rps-0 – Small ribosomal subunit protein uS2 in Caenorhabditis elegans

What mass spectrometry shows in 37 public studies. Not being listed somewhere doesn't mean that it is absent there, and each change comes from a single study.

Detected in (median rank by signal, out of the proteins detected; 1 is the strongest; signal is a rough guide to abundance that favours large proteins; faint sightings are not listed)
- larva	no. 6 of 3300 (1 study)
- adult worm	no. 5 of 2100 (1 study)
- gravid adult	no. 9 of 3400 (1 study)
- gonad	no. 18 of 2500 (1 study)
- dauer larva	no. 22 of 3100 (1 study)
- intestine	no. 19 of 2100 (1 study)
- embryo	no. 19 of 1900 (1 study)
- whole body	no. 44 of 4700 (11 studies, middle half 27 to 110)
- L4 larva	no. 60 of 3800 (2 studies, 21 to 99)
- whole body (Caenorhabditis elegans with Salmonella enterica)	no. 22 of 320 (1 study)
- whole organism	no. 82 of 3800 (7 studies, 17 to 290)
- germline	no. 38 of 720 (1 study)
- whole animal	no. 100 of 4300 (5 studies, 17 to 180)
- whole worm	no. 58 of 1400 (1 study)
- young adult	no. 120 of 3000 (4 studies, 59 to 460)

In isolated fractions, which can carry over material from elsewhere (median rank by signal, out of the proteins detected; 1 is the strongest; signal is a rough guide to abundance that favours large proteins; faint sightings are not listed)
- whole animal, polysomes	no. 5 of 2900 (1 study)
- whole animal, insoluble fraction	no. 35 of 3900 (1 study)
- whole-animal lysate, insoluble fraction	no. 44 of 2700 (1 study)
- whole-animal lysate, soluble fraction	no. 68 of 4000 (1 study)
- larva, soluble fraction	no. 34 of 790 (1 study)
- L4 larva, mitochondria	no. 110 of 5900 (1 study)

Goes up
- whole daf-2(e1370) mutant Caenorhabditis elegans larvae | L3 larvae (exiting dauer) vs dauer larvae | 1.9-fold (n=3)
- insoluble fraction of lysate from non-synchronized hsp-17 deletion Caenorhabditis elegans heated at 37 °C | added Sip1 vs no added chaperone | 1.9-fold (n=4)

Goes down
- single whole adult Caenorhabditis elegans worms | adult day 10 vs adult day 1 | 3-fold (n=10)
- single whole adult Caenorhabditis elegans worms | adult day 5 vs adult day 1 | 2.6-fold (n=11)
- insoluble protein aggregates from Caenorhabditis elegans | day 6 vs day 0, wild type | 2.4-fold (n=3)
- soluble fraction of lysate from non-synchronized hsp-17 deletion Caenorhabditis elegans heated at 37 °C | added Sip1 vs no added chaperone | 1.8-fold (n=4)
- whole adult C. elegans worms | day 5 vs day 1 of adulthood, wild type | 1.7-fold (n=4)
- whole adult C. elegans worms | day 15 vs day 1 of adulthood, wild type | 2.2-fold (n=4)
- whole adult Caenorhabditis elegans worms fed E. coli HT115 | tif-1A RNAi vs control RNAi at adult day 12 | 1.9-fold (n=5)
- whole adult Caenorhabditis elegans worms fed E. coli HT115 | adult day 12 vs adult day 2, both control RNAi | 1.9-fold (n=5)

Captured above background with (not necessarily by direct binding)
- oligo(dT) pull-downs from young adult wild-type Caenorhabditis elegans worms | UV-crosslinked vs non-crosslinked oligo(dT) capture, wild type | 5.1-fold (n=2)